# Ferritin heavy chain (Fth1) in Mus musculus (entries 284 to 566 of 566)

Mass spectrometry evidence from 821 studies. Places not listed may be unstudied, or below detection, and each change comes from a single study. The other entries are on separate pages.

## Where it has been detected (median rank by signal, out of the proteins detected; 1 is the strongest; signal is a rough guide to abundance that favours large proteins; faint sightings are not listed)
- granulosa cells — no. 2100 of 3200 (1 study)
- spleen T cells — no. 2100 of 3300 (1 study)
- small intestine — no. 2900 of 6000 (2 studies, 2800 to 3000)
- lung fibroblasts — no. 3300 of 7100 (1 study)
- morula — no. 2600 of 4300 (2 studies, 2100 to 3100)
- lung adenocarcinoma cells — no. 3000 of 5500 (1 study)
- late 2-cell embryo — no. 2900 of 5200 (2 studies, 2600 to 3300)
- colon epithelium (Mus musculus with Citrobacter rodentium) — no. 3300 of 6300 (1 study)
- large intestine — no. 3600 of 7300 (1 study)
- late 1-cell embryo — no. 3100 of 5200 (2 studies, 2700 to 3400)
- sublingual gland — no. 2700 of 3900 (1 study)
- activated splenocytes — no. 3100 of 5000 (1 study)
- N9 microglia — no. 3700 of 6300 (1 study)
- embryonic cerebral cortex — no. 3600 of 6200 (2 studies, 3400 to 3900)
- bEnd.3 cells — no. 3600 of 5300 (2 studies, 3400 to 3700)
- lymph node T cells — no. 4100 of 7000 (1 study)
- NSC-34 cells — no. 4100 of 6300 (1 study)
- hippocampal graft (Homo sapiens with Mus musculus) — no. 4600 of 7600 (1 study)
- cardiac outflow tract — no. 4300 of 6200 (1 study)

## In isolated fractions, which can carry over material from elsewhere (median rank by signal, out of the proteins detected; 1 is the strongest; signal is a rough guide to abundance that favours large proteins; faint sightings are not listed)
- small intestine, extracellular vesicles — no. 3 of 900 (1 study)
- C2C12 cells, extracellular vesicles — no. 11 of 540 (1 study)
- bone marrow-derived macrophages, extracellular vesicles — no. 14 of 830 (1 study)
- dental epithelium, nucleus — no. 29 of 2000 (1 study)
- adipocytes, extracellular vesicles — no. 37 of 1800 (1 study)
- bone marrow neutrophils, neutrophil extracellular traps — no. 120 of 4600 (1 study)
- gonadal white adipocytes, culture medium — no. 150 of 6900 (1 study)
- mast cells, secretome — no. 33 of 340 (1 study)
- bone marrow-derived macrophages, culture medium — no. 64 of 1200 (1 study)
- dental epithelium, cytoplasm — no. 54 of 790 (1 study)
- striatum, extracellular vesicles — no. 55 of 790 (1 study)
- mast cell intracellular traps, secretome — no. 42 of 440 (1 study)
- 67NR cells, extracellular vesicles — no. 48 of 510 (1 study)
- cerebral cortex, cytosol — no. 200 of 8200 (1 study)
- astrocytes, culture medium — no. 130 of 3400 (1 study)
- hippocampus, cytosol — no. 210 of 7800 (1 study)
- hepatic stellate cells, cytosol — no. 140 of 3100 (1 study)
- hepatocytes, culture medium — no. 93 of 1400 (1 study)
- bone marrow c-Kit+ cells, culture medium — no. 83 of 1000 (1 study)
- RAW264.7 cells, exosomes — no. 76 of 790 (1 study)
- brain endothelial cells, extracellular vesicles — no. 200 of 4900 (1 study)
- bone marrow neutrophils, neutrophil extracellular traps (Mus musculus with SFTS virus) — no. 190 of 4200 (1 study)
- RAW264.7 cells, culture medium — no. 81 of 680 (1 study)
- sciatic nerve, myelin — no. 100 of 1000 (1 study)
- neocortex, 80S ribosomes — no. 160 of 2200 (1 study)
- B16-F1R2 cells, extracellular vesicles — no. 150 of 1500 (1 study)
- liver, extracellular vesicles — no. 140 of 1400 (1 study)
- Melan-A cells, extracellular vesicles — no. 120 of 830 (1 study)
- feces, extracellular proteins (Mus musculus with microbial community) — no. 79 of 370 (1 study)
- cortical neurons, membranes — no. 200 of 1900 (1 study)
- cerebral cortex, synaptosomes — no. 430 of 8100 (1 study)
- brain, extracellular vesicles — no. 180 of 1300 (5 studies, 34 to 310)
- T cells, extracellular vesicles — no. 120 of 620 (1 study)
- cortical cultures, culture medium (Mus musculus with Human alphaherpesvirus 1) — no. 260 of 2600 (1 study)
- 9091 pancreatic cancer cells, culture medium — no. 280 of 2700 (1 study)
- hepatic stellate cells, membranes — no. 340 of 3900 (1 study)
- triceps brachii muscle, soluble fraction — no. 150 of 720 (1 study)
- brain endothelial cells, culture medium — no. 250 of 2000 (1 study)
- 3T3-J2 fibroblasts, culture medium — no. 190 of 1100 (1 study)
- liver, membranes — no. 330 of 3400 (1 study)
- B16-F10 cells, extracellular vesicles — no. 210 of 1300 (1 study)
- lung, soluble fraction — no. 260 of 1900 (1 study)
- inferior colliculus, synaptosome-enriched P2 fraction — no. 410 of 4700 (1 study)
- bone marrow, membranes — no. 560 of 8500 (1 study)
- heart, membranes — no. 380 of 3800 (2 studies, 180 to 590)
- small intestinal epithelial cells, cytosol — no. 480 of 4900 (1 study)
- cultured cancer cell lines, extracellular vesicles — no. 260 of 1400 (1 study)
- neocortex, polysomes — no. 330 of 2000 (1 study)
- striatum, synaptosomes — no. 660 of 7800 (1 study)
- cancer-associated fibroblasts, culture medium — no. 440 of 3400 (1 study)
- brain, synaptoneurosomes — no. 500 of 4300 (1 study)
- RAW264.7 cells, extracellular vesicles — no. 230 of 930 (1 study)
- brain and spinal cord, myelin — no. 510 of 4400 (1 study)
- testis, 80S ribosomes — no. 290 of 1400 (1 study)
- cortical cultures, culture medium — no. 390 of 2500 (1 study)
- B16-F1 cells, extracellular vesicles — no. 300 of 1500 (1 study)
- lung, insoluble fraction — no. 350 of 2000 (1 study)
- bone marrow, cytoplasm — no. 700 of 7300 (1 study)
- Tm1 cells, culture medium — no. 250 of 940 (1 study)
- synaptosomes — no. 480 of 3000 (1 study)
- liver, cytoplasm — no. 720 of 6600 (1 study)
- tail tendon, soluble fraction — no. 460 of 2600 (1 study)
- cerebral cortex, synaptoneurosomes — no. 440 of 2300 (1 study)
- hippocampus, synaptosomes — no. 660 of 5000 (3 studies, 520 to 840)
- fibroblasts, culture medium — no. 410 of 1900 (2 studies, 400 to 420)
- heart, mitochondria — no. 390 of 1600 (2 studies, 240 to 530)
- C2C12 cells, cytoplasm — no. 800 of 6900 (1 study)
- striatum, synaptic membranes — no. 470 of 2400 (1 study)
- TKE2 cells, extracellular vesicles — no. 340 of 1200 (1 study)
- brain, mitochondria — no. 550 of 3100 (1 study)
- reprogrammed hepatocytes, culture medium — no. 430 of 1700 (1 study)
- MC38 cells, culture medium — no. 450 of 1800 (1 study)
- kidney, nuclear extract — no. 980 of 7200 (1 study)
- spinal cord, insoluble fraction — no. 720 of 3800 (1 study)
- liver, mitochondria — no. 520 of 2000 (1 study)
- lung, extracellular vesicles — no. 610 of 2600 (1 study)
- brain, membranes — no. 720 of 3400 (3 studies, 200 to 1200)
- bone marrow-derived macrophages, phagosomes — no. 560 of 2100 (1 study)
- heart left ventricle, soluble fraction — no. 950 of 5500 (1 study)
- pancreas, soluble fraction — no. 840 of 4000 (1 study)
- striatum synaptosomes, synaptosomes — no. 700 of 2500 (1 study)
- primary hepatocytes, culture medium — no. 770 of 2900 (1 study)
- GT1-7 cells, light organelle pellet — no. 860 of 3500 (1 study)
- retina, membranes — no. 950 of 4200 (1 study)
- dermal microvascular endothelial cells, extracellular vesicles — no. 850 of 3300 (1 study)
- retina photoreceptor segments, photoreceptor segments — no. 820 of 3000 (1 study)
- liver, nuclear extract — no. 1300 of 6500 (1 study)
- brain microvessels, microvascular fragments — no. 1600 of 9100 (1 study)
- liver, post-nuclear supernatant — no. 1100 of 3800 (1 study)
- small intestinal epithelial cells, membranes — no. 1500 of 6400 (1 study)
- MH-S cells, extracellular vesicles — no. 1300 of 4300 (1 study)
- lung, nuclear extract — no. 2100 of 7400 (1 study)

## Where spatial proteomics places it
- actin-binding proteins — cortical neurons, primary neurons
- cytoplasm — liver

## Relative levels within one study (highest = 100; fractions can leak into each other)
- lung 100, spleen 19, thymus 15, kidney 1
- cultured microglia 100, BV-2 cells 19, microglia 2
- skeletal muscle 100, heart 93, bone marrow 78, subcutaneous white adipose tissue 70, down to large intestine 17
- sciatic nerve 100, dorsal root ganglion 47, dorsal spinal cord 41, paw skin 39
- fractions of neural stem cells: cytosol 100, whole 86, nucleus 46
- striatum 100, tectum 85, olfactory bulb 72, septum 70, down to cerebellum 38
- fractions of 4T1 cells: motile vesicles 100, small extracellular vesicles 50, 2800 g pellet 19, large extracellular vesicles 15, down to blebbisomes 14

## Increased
- 3T3-L1 adipocytes differentiated in culture | Lactobacillus reuteri lysate vs untreated, day 2 of differentiation | 1.7-fold (n=4)
- 3T3-L1 adipocytes differentiated in culture | Lactobacillus reuteri lysate vs untreated, day 8 of differentiation | 2.4-fold (n=4)
- secreted proteins in concentrated culture supernatant of mouse 9091 pancreatic cancer cells | trametinib plus nintedanib (7 days) vs untreated | 2.3-fold (n=3)
- adipocyte-derived extracellular vesicles from epididymal white adipose tissue of male C57BL/6J mice, isolated by size-exclusion chromatography | obese vs lean mice, SEC-isolated AdEVs | 5.3-fold (n=4)
- aorta arch of adult male Ldlr-/- mice | high-fat diet vs normal chow diet | 1.5-fold (n=5)
- aorta segments of adult male Apoe-/- mice | angiotensin II infusion vs saline | 2.2-fold (n=48)
- aorta segments of adult male Ldlr-/- mice | angiotensin II infusion vs saline | 2.4-fold (n=48)
- primary B cells from mouse lymph nodes | MYCi361 vs untreated, both activated | 1.9-fold (n=3)
- splenic CD23+ B cells from mice, purified and stimulated in vitro | TLR9 ligand added vs none, in wild-type B cells stimulated with anti-IgM and anti-CD40 | 1.8-fold (n=4)
- splenic CD23+ B cells from mice, purified and stimulated in vitro | TLR9 ligand added vs none, in Rock1 knockout B cells stimulated with anti-IgM and anti-CD40 | 2.4-fold (n=4)
- mouse Ba/F3 cells expressing FLT3-ITD with the insertion in the juxtamembrane domain | quizartinib (24 h) vs untreated | 1.6-fold (n=4)
- blood plasma of C57BL/6 (Black) mice | 5 days after Trypanosoma brucei brucei infection vs before infection, in control Black mice | 3.6-fold (n=4)
- cytoplasmic fraction of bone marrow cells from INR leukemic mice co-cultured with bone marrow endothelial cells | Compound 27 Elovl1 inhibitor (5 days) vs vehicle | 2.4-fold (n=3)
- membrane fraction of bone marrow cells from INR leukemic mice co-cultured with bone marrow endothelial cells | Compound 27 Elovl1 inhibitor (7 days) vs vehicle | 1.7-fold (n=3)
- conditioned medium (secretome) of cultured wild-type mouse bone marrow-derived macrophages | M1 polarisation vs M0, wild-type macrophages | 4.7-fold (n=4)
- conditioned medium (secretome) of cultured c-Rel knockout mouse bone marrow-derived macrophages | M1 polarisation vs M0, c-Rel knockout macrophages | 4.7-fold (n=4)
- bone marrow-derived macrophages differentiated in vitro with M-CSF from C57BL/6J mice | LPS (10 ng/ml, 24 h) vs untreated | 2.3-fold (n=4)
- brain of mice | aged vs postnatal day 25 | 6.3-fold (n=3)
- cerebellum of adult mice | insulin glargine vs vehicle, in Atm knockout | 1.7-fold (n=3)
- mouse E14Tg2a embryonic stem cells | PD0325901 only (CHIR99021 withdrawn) for 1 day vs 2iL | 1.8-fold (n=3)
- female 1.8 XX mouse embryonic stem cells | XO vs XX wild type | 1.7-fold (n=6)
- gastrocnemius muscle of adult male mice | muscle-specific Taz knockout vs wild type, both on high-fat control diet | 1.5-fold (n=5)
- gastrocnemius muscle of adult male mice | muscle-specific Taz knockout vs wild type, both on high-fat diet with fish oil | 1.6-fold (n=4)
- gastrocnemius muscle of adult male mice | COX10 knockout vs wild type | 2.3-fold (n=3)
- mouse embryonic stem cell-derived gastruloids | 48 h vs 0 h | 3.6-fold (n=3)
- mouse embryonic stem cell-derived gastruloids | 72 h vs 0 h | 1.6-fold (n=3)
- mouse embryonic stem cell-derived gastruloids | 96 h vs 0 h | 1.8-fold (n=3)
- mouse H2.35 liver epithelial cells | 0.3 µM remdesivir plus 6 µM ivermectin vs infected DMSO control | 5.9-fold (n=3)
- mouse H2.35 liver epithelial cells | remdesivir plus ivermectin vs 0.3 µM remdesivir alone, both infected | 5.9-fold (n=3)
- hearts of 26-day-old Bud23 fl/fl mice | Bud23 knockout (Mck-Cre) vs Cre-negative littermate control | 2.5-fold (n=3)
- mouse Hepa1-6 hepatoma cells | 6-AN/Cys@ZIF-8 (24 h) vs untreated | 2.1-fold (n=4)
- organotypic hippocampal slice cultures from C57BL/6 mouse pups | Sindbis-eGFP vector (72 h) vs PBS injection | 2.6-fold (n=6)
- mouse HL-1 cardiomyocyte cells | hypoxia (10% O2) 24 h vs normoxia | 4.4-fold (n=3)
- neutrophils differentiated from mouse Hoxb8 cells for 4 days vs mouse Hoxb8 cell-derived progenitors, before differentiation | day 4 neutrophils vs day 0 progenitors, control cells | 5.9-fold (n=3)
- immortalized adult-derived mouse microglial (IMG) cells | LPS (24 h) vs untreated, in wild type cells | 2.5-fold (n=3)
- immortalized adult-derived mouse microglial (IMG) cells | LPS (24 h) vs untreated, in Kdm5b knockout cells | 2.1-fold (n=3)
- immortalised bone marrow-derived macrophages (iBMDM) from mice, control sgRNA | LPS (12 h) vs untreated | 1.6-fold (n=4)
- inguinal white adipose tissue of adult male C57BL/6J mice | high-fat diet-induced obesity vs chow-fed control | 1.7-fold (n=5)
- mini-gut organoids grown from mouse Lgr5+ intestinal stem cells in Matrigel | differentiated enterocyte-like state (Wnt inhibition with IWP-2) vs crypt-like state (Wnt stimulation with CHIR99021) | 4.1-fold (n=3)
- mini-gut organoids grown in Matrigel from mouse Lgr5+ intestinal stem cells | differentiated (Wnt inhibition, IWP-2) vs crypt-like (Wnt stimulation, CHIR99021) | 4.1-fold (n=3)
- J774.2 mouse macrophage cells | Mycobacterium tuberculosis infection (MOI 5, 24 h) vs uninfected | 6.5-fold (n=3)
- kidney of adult mice | unilateral ureteral obstruction vs sham operation | 1.8-fold (n=5)
- kidney of C57BL/6J mice | 4 weeks vs 1 week of age | 1.9-fold (n=10)
- kidney of adult male C57BL/6 mice | sepsis-associated acute kidney injury vs sepsis without kidney injury, both 24 h after LPS | 2.4-fold (n=6)
- kidney of male mice | ischemia-reperfusion injury vs sham, both on control diet | 2.7-fold (n=3)
- kidney of male mice | ischemia-reperfusion injury vs sham, both on methionine-deprived diet | 1.7-fold (n=3)
- liver of 1-year-old mice | Fbxl4 knockout vs wild type | 1.6-fold (n=3)
- liver of male C57BL/6 mice | CCl4 vs olive oil control | 1.4-fold (n=3)
- liver of mice | long-acting glucagon analogue vs vehicle, chow diet | 1.6-fold (n=4)
- liver of mice | high-fat diet vs normal chow diet | 1.6-fold (n=8)
- lung tissue of mice | bleomycin-induced fibrosis at day 28 vs healthy day 0 | 1.6-fold (n=4)
- quiescent primary lung fibroblasts from mice, grown to confluence in culture | 32 °C vs 37 °C, both in 350 mOsm/l medium | 1.3-fold (n=2)
- mouse macrophages in culture | Neisseria OMVs (50 µg/mL, 24 h) vs PBS | 1.9-fold (n=3)
- secreted proteins from cultured mouse mast cells | DNP stimulation vs unstimulated | 8-fold (n=3)
- cultured primary mouse mast cells | IgE and IL-33 vs untreated | 2.8-fold (n=4)
- mouse MBEC4 brain microvascular endothelial cells | low arginine vs normal arginine medium, both with GCN2iB | 1.7-fold (n=3)
- matrix vesicles isolated from extracellular matrix of MC3T3-E1 mouse osteoblast cultures | day 21 vs day 7 of osteogenic differentiation | 2-fold (n=3)
- mouse embryonic fibroblast (MEF) cells | osmotic stress (sucrose 450 mosm/L, 24 h) vs control medium, both mock transfected | 4.3-fold (n=5)
- mouse embryonic fibroblast (MEF) cells | osmotic stress (sucrose 450 mosm/L, 24 h) vs control medium, both Bpgm knockdown | 4.7-fold (n=5)
- CD11b-positive microglia isolated from cerebrum of mice | APP NL-G-F knock-in vs wild type, 12 months old | 2.1-fold (n=3)
- FACS-sorted microglia from brains of adult C57BL/6 mice | human P301L tau AAV vs control AAV, without prior alcohol | 2-fold (n=15)
- FACS-sorted microglia from the ipsilateral brain hemisphere of 20-month-old male C57BL/6 mice | TBI (PBS-treated) vs sham | 3.9-fold (n=5)
- FACS-sorted microglia from the ipsilateral brain hemisphere of 20-month-old male C57BL/6 mice | TBI with hASC small extracellular vesicles vs sham | 4.2-fold (n=5)
- FACS-sorted microglia from the ipsilateral brain hemisphere of 3-month-old male C57BL/6 mice | TBI (PBS-treated) vs sham | 9.3-fold (n=5)
- FACS-sorted microglia from the ipsilateral brain hemisphere of 3-month-old male C57BL/6 mice | TBI with hASC small extracellular vesicles vs sham | 11-fold (n=5)
- FACS-sorted muscle stem cells (satellite cells) from hindlimb muscle of mice | old vs young | 2.9-fold (n=8)
- FACS-sorted muscle stem cells (satellite cells) from hindlimb muscle of mice | geriatric vs young | 3.1-fold (n=5)
- MutuDC dendritic cell line from mouse | CpG vs mock | 2.8-fold (n=3)
- polysome fraction from neocortex of CD-1 mice | E17 vs E15.5 | 2.2-fold (n=3)
- mouse NIH/3T3 fibroblasts | cycloheximide vs control | 1.5-fold (n=4)
- NIH 3T3 mouse fibroblasts embedded in 3D collagen type I matrices | anoxia vs normoxia, both in soft collagen matrix | 3.6-fold (n=3)
- NIH 3T3 mouse fibroblasts embedded in 3D collagen type I matrices | anoxia vs normoxia, both in stiff collagen matrix | 3.4-fold (n=3)
- pancreas of mice | cerulein-induced acute pancreatitis vs sham | 1.7-fold (n=6)
- primary hepatocytes isolated from liver of adult male C57BL/6NTac mice and 2D-cultured vs liver of adult male C57BL/6NTac mice | 24 h 2D culture of primary hepatocytes vs whole liver | 2-fold (n=8)
- sciatic nerve of C57BL/6J mice | 14-week-old vs 4-week-old females | 2.5-fold (n=3)
- back skin of mice | old vs young | 2.1-fold (n=4)
- back skin of adult mice | imiquimod with vehicle gel vs vehicle gel only | 1.7-fold (n=6)
- sorted male germ cells from mouse testis | zygotene vs leptotene spermatocytes | 1.6-fold (n=3)
- spleen of C57BL/6J mice | 8 weeks vs 4 weeks of age | 1.5-fold (n=10)
- superior mesenteric artery of 14-week-old mice | smooth muscle-specific LRP1 knockout vs wild type | 1.9-fold (n=4)
- testis of 11-month-old male mice | human aromatase overexpression (AROM+) vs wild type | 8.4-fold (n=3)

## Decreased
- conditioned medium of lethally irradiated mouse 3T3-J2 fibroblast feeder cells | low-quality vs standard-quality feeder layer, medium at 16 h | 2.1-fold (n=3)
- primary B cells from mouse lymph nodes, activated in culture | LPS + IL-4 stimulation vs naive | 3.4-fold (n=3)
- primary B cells from mouse lymph nodes | activated vs naive | 1.5-fold (n=3)
- CD19+ B cells sorted from lymph nodes of adult C57BL/6 mice | LPS and IL-4 (24 h) vs naive | 2.6-fold (n=3)
- B cells purified from lymph nodes of adult C57BL/6 mice | anti-CD40 (40 h) vs naive | 1.9-fold (n=3)
- B cells purified from lymph nodes of adult C57BL/6 mice | anti-CD40 + IL-4 (40 h) vs naive | 3.2-fold (n=3)
- B cells purified from lymph nodes of adult C57BL/6 mice | anti-IgM (40 h) vs naive | 2.4-fold (n=3)
- B cells purified from lymph nodes of adult C57BL/6 mice | anti-IgM + anti-CD40 (40 h) vs naive | 3.2-fold (n=3); this study has 2 more such comparisons
- blastocysts from C57BL/6J female x PWK/PhJ male mice, cultured in vitro from 8-cell embryos vs full-grown oocytes of C57BL/6J female mice | blastocyst vs full-grown oocyte | 7.2-fold (n=2)
- bone marrow-derived macrophages differentiated in vitro with M-CSF from C57BL/6J mice | LPS plus dexamethasone vs LPS alone (24 h) | 1.7-fold (n=4)
- myelin purified from brains of mice | Fa2h knockout vs wild type, at 13 months of age | 1.4-fold (n=3)
- C2C12 mouse myotubes | T-cadherin siRNA vs control siRNA | 1.5-fold (n=4)
- C2C12 mouse myotubes | sorafenib vs DMSO | 2-fold (n=3)
- cultured Kras-driven mouse cancer cells (PMXS vector control line) | 24 h starvation vs untreated | 1.4-fold (n=3)
- primary CD4+ T cells from mice transduced with a Foxk1 vector vs primary CD4+ T cells from mice transduced with an empty vector | FOXK1 overexpression vs empty vector, both activated with CD3/CD28 for 48 h | 1.8-fold (n=4)
- CD8+ T cells from wild-type mice | CD3/CD28 stimulation for 48 h vs not stimulated, Foxk1 knockout | 5.2-fold (n=4)
- EpCAM+ colonic epithelial cells sorted from distal colon of C57BL/6 mice | wild-type C. rodentium-attached cells (6 dpi) vs uninfected | 4.3-fold (n=3)
- EpCAM+ colonic epithelial cells sorted from distal colon of C57BL/6 mice | CRM12 C. rodentium-attached cells (6 dpi) vs uninfected | 3.5-fold (n=3)
- cultured primary cortical neurons from mouse embryos (DIV7) | glutamate (240 min) vs untreated | 2-fold (n=3)
- duodenum of adult MCPT5Cre x ST2f/f mast cell ST2 conditional knockout mice | Hpb infection (day 14) vs naive, in mast cell ST2 cKO mice | 3.8-fold (n=4)
- mouse embryonic fibroblasts with wild-type eIF2α (S/S) | 200 nM halofuginone (5 h) vs untreated, in eIF2α S/S cells | 1.4-fold (n=2)
- immortalized mouse embryonic fibroblasts | Clpp knockout vs control, both with non-targeting siRNA | 1.6-fold (n=3)
- post-nuclear supernatant of doxycycline-induced Cas9 mouse embryonic fibroblasts | Wdr7 knockout vs control sgRNA | 2.2-fold (n=4)
- mouse embryonic fibroblasts | CLPP siRNA vs non-targeting control siRNA | 2-fold (n=4)
- mouse embryonic fibroblasts | 1.5 mM IMT (48 h) vs untreated control | 2.4-fold (n=4)
- mouse E14Tg2a embryonic stem cells | serum/LIF steady state vs 2iL ground state | 2.2-fold (n=3)
- mouse E14 embryonic stem cells cultured without feeders | hypoxia (2% O2, 7 days) vs normoxia (20% O2) | 2.1-fold (n=2)
- hematopoietic stem cells from mice | Igf2bp2 overexpression vs empty vector | 1.7-fold (n=5)
- Hoxb8-immortalized myeloid progenitors from C57BL/6 mice differentiated into macrophages in culture | CCDC134 knockout vs control sgRen | 1.9-fold (n=4)
- intestinal epithelial cells isolated from the colon of mice | wild-type Citrobacter rodentium infection vs uninfected | 1.8-fold (n=2)
- whole lenses of postnatal day 1 C57BL/6J mice vs whole lenses of embryonic day 15.5 C57BL/6J mice | postnatal day 1 vs embryonic day 15.5, wild type | 1.8-fold (n=3)
- liver of C57BL/6N-background mice | Apc/Smad4 intestinal cancer cachexia vs wild-type littermates, females | 2.4-fold (n=2)
- liver of C57BL/6N-background mice | Apc/Smad4 intestinal cancer cachexia vs wild-type littermates, males | 1.4-fold (n=2)
- liver of mice | high-fat diet vs low-fat diet | 2-fold (n=5)
- cultured primary mouse mast cells | IL-4 vs untreated | 2.3-fold (n=4)
- cultured primary mouse mast cells | IgE and IL-4 vs untreated | 2.4-fold (n=4)
- FACS-sorted microglia from brains of adult C57BL/6 mice | early-life alcohol exposure vs none, with tau AAV | 1.6-fold (n=15)
- oocyte-like cells (mini-oocytes) induced in culture from mouse embryonic stem cells vs fully grown oocytes collected from ovaries of mice | 4F mini-oocytes (day 21) vs in vivo fully grown oocytes | 2.6-fold (n=3)
- mouse NIH-3T3 fibroblasts | valinomycin with oleic acid vs valinomycin alone | 2.7-fold (n=3)
- FACS-sorted preMegE progenitors (Lin- Sca-1- c-kit+ CD41- FcgRII/III- CD150+ CD105-) from mouse bone marrow | Ptbp1 knockout vs wild type | 1.8-fold (n=3)
- mouse RAW264.7 macrophage cell line | IL-4 (48 h) vs untreated | 2.1-fold (n=3, technical repeats)
- sorted blood reticulocytes of mice | Maea conditional knockout vs wild type | 1.3-fold (n=3)
- sorted blood reticulocytes of mice | Maea conditional knockout (Vav1-Cre) vs wild type | 2-fold (n=2)
- right ventricle of adult mice | high-fat diet, L-NAME and chronic hypoxia vs standard chow diet | 1.8-fold (n=4)
- small intestinal crypts of male mice | 26-month-old vs young | 2.1-fold (n=4)
- subcutaneous white adipose tissue of adult male C57BL/6 mice | high-fat diet vs control diet | 2.7-fold (n=6)
- tears of adult female mice | corneal abrasion (18 h) vs basal, in Pax6+/+ mice | 1.7-fold (n=5)
- testes of postnatal day 14 mice | Stra8-Cre Rnu11 (U11 snRNA) knockout vs control | 1.6-fold (n=3)

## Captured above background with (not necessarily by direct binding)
- anti-HA pull-downs from immortalized mouse embryonic fibroblasts | LysoTag lysosome IP vs mock IP, wild-type VPS35 | 63-fold (n=6)
- anti-HA pull-downs from homozygous VPS35 D620N knock-in mouse embryonic fibroblasts | LysoTag lysosome IP vs mock IP | 17-fold (n=6)
- lysosomal immunoprecipitates from doxycycline-inducible Cas9 mouse embryonic fibroblasts expressing TMEM192 tags | TMEM192-3xHA Lyso-IP vs TMEM192-2xFlag control IP | 3.8-fold (n=4)
- anti-DBT immunoprecipitates from heart lysates of mice | DBT antibody IP vs IgG IP, wild-type mice | quantified only in DBT IP WT (n=3)
- ChIP pull-downs of crosslinked chromatin from mouse liver | TRF2 ChIP vs IgG ChIP | 4.9-fold (n=4)
- anti-HA lysosome immunoprecipitates from mouse Neuro-2a neuroblastoma cells | TMEM192-3xHA anti-HA LysoIP vs untagged background, cells without human APOE | 51-fold (n=3)
- anti-HA lysosome immunoprecipitates from mouse Neuro-2a neuroblastoma cells | TMEM192-3xHA anti-HA LysoIP vs untagged background, cells expressing human APOE3 | 56-fold (n=3)
- anti-HA lysosome immunoprecipitates from mouse Neuro-2a neuroblastoma cells | TMEM192-3xHA anti-HA LysoIP vs untagged background, cells expressing human APOE4 | 65-fold (n=3)

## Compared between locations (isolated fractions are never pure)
- extracellular vesicles from mouse 4T1 breast cancer cells | MoVes vs small EVs | 2.2-fold higher (n=3)
- extracellular vesicles from mouse 4T1 breast cancer cells | MoVes vs large EVs | 5.5-fold higher (n=3)
- Mus musculus | brain capillary fraction vs whole brain lysate | 1.7-fold lower (n=4)
- Salmonella-infected cecal mucosa of adult C57BL/6 mice, laser-capture microdissected, day 3 after infection | FnBPA5-positive vs FnBPA5-negative regions | 4.5-fold higher (n=4)
- Mus musculus | cerebellum vs frontal cortex | 1.7-fold lower (n=8)
- Mus musculus | distal vs proximal colon epithelium | 1.7-fold lower (n=4)
- FACS-sorted cells from mouse embryonic stem cell-derived gastruloids | BFP-positive vs reporter-negative cells | 2.2-fold higher (n=3)
- Mus musculus | abscess vs cortex, 4 days post infection | 25-fold higher (n=3)
- Mus musculus | abscess vs cortex, 10 days post infection | 11-fold higher (n=2)
- Mus musculus | lung vs kidney | 60-fold higher (n=3)
- Mus musculus nuclear extract | lung vs liver, ZT10 | 2.2-fold lower (n=3)
- Mus musculus | mesangial cells vs endothelial cells | 1.8-fold higher (n=5)
- mouse neural stem cells | nucleus vs whole cell input | 1.8-fold lower (n=4)
- mouse neural stem cells | nucleus vs cytosol | 2.2-fold lower (n=4)
- Mus musculus | pDC vs cDC2 | 1.6-fold higher (n=4)
- Mus musculus | preCFU-E vs preMegE, both wild type | 2.2-fold lower (n=3)
- heart tissue of mice | right atrium vs right ventricle | 1.8-fold lower (n=3)
- Mus musculus T-cell blasts | exosomes vs parental cell lysate | 1.6-fold higher (n=3)

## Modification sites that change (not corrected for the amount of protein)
- S114 phosphorylation (P09528): mouse 3T3-L1 adipocytes differentiated in culture | chronic insulin vs untreated, both insulin-stimulated | 2.5-fold higher (n=4)
- S114 phosphorylation (P09528): mouse Ba/F3 pro-B cells expressing JAK2 | EPO vs untreated, wild-type JAK2 | 2.4-fold higher (n=4)
- S114 phosphorylation (P09528): liver of mice | long-acting glucagon analogue vs vehicle, chow diet | 2.4-fold higher (n=4)
- S5 phosphorylation (P09528): mouse 3T3-L1 adipocytes differentiated in culture | TNF vs untreated, both insulin-stimulated | 2.2-fold higher (n=4)
- S5 phosphorylation (P09528): mouse 3T3-L1 adipocytes differentiated in culture | antimycin A vs untreated, both insulin-stimulated | 1.8-fold lower (n=4)
- S5 phosphorylation (P09528): mouse 3T3-L1 adipocytes differentiated in culture | TNF vs untreated, both unstimulated | 3.4-fold higher (n=4)
- S5 phosphorylation (P09528): mouse embryonic stem cells (E14TG2a) differentiated towards epiblast-like cells | 72 h of epiblast-like cell induction vs untreated | 2.4-fold higher (n=4)
- S7 phosphorylation (P09528): mouse 3T3-L1 adipocytes differentiated in culture | chronic insulin vs untreated, both insulin-stimulated | 3.4-fold higher (n=4)